**Cavia porcellus Uncharacterized protein (ARHGDIB)**

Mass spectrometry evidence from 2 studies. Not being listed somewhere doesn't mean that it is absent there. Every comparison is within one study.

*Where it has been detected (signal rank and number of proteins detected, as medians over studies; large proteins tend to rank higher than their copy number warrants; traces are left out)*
choroid  no. 510 of 6700 (1 study)
sclera  no. 670 of 6100 (1 study)
cochlea  no. 810 of 1300 (1 study)